# Homo sapiens ANKRD30A Ankyrin repeat domain-containing protein 30A

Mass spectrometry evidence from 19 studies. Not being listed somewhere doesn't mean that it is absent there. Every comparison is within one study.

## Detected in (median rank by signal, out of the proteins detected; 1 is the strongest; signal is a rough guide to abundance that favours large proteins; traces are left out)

  JJN-3 cells: no. 1500 of 8400 (1 study)
  LP-1 cells: no. 2300 of 8100 (1 study)
  SK-MEL-2 cells: no. 2200 of 6600 (1 study)
  OPM-2 cells: no. 2500 of 8100 (1 study)
  MO3.13 cells: no. 1200 of 1700 (1 study)
  BeWo b30 cells: no. 2200 of 3400 (1 study)
  Mast97 cells: no. 3700 of 8700 (1 study)
  mammary xenograft tumor (Homo sapiens with Mus musculus): no. 3600 of 8100 (1 study)
  K029A cells: no. 3200 of 6300 (1 study)
  nasal mucosa: no. 2600 of 4000 (1 study)
  KCNR cells: no. 4100 of 8700 (1 study)
  SH-SY5Y cells: no. 4400 of 8700 (3 studies, 3700 to 4400)
  induced pluripotent stem cells: no. 4500 of 8800 (2 studies, 2200 to 6700)
  NCI-H929 cells: no. 4600 of 8500 (1 study)
  MAST109 cells: no. 4800 of 8700 (1 study)
  adrenal gland: no. 4400 of 6300 (1 study)

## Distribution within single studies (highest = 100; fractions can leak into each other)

  pleura cancer cell lines 100, bone cancer cell lines 66, soft tissue cancer cell lines 64, central nervous system cancer cell lines 62, down to haematopoietic and lymphoid cancer cell lines 28
  SUM185PE cells 100, MDA-MB-453 cells 71, MDA-MB-468 cells 30, HCC1937 cells 29, down to MDA-MB-231 cells 24

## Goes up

  day 8 vs day 0 of neuronal induction, 3D culture [human ReNcell neural stem cells differentiated into neurons]: 5.8-fold (n=2)

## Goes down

  ancestral SARS-CoV-2 (3 days) vs not infected [human Calu-3 lung adenocarcinoma cells]: 1.6-fold (n=3)
  Ngn2-induced neurons (18 days) vs hiPSCs [human hiPSC-derived Ngn2-induced neurons vs human hiPSCs]: 3.2-fold (n=2)
  iPSC 201B7 vs parental dermal fibroblasts [human induced pluripotent stem cells 201B7 vs human dermal fibroblasts HDF1388 in culture]: 2.2-fold (n=3)

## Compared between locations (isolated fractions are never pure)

  red HAVOC partition vs bulk section [FFPE IDH-wild-type glioblastoma tissue sections]: 1.7-fold lower (n=3)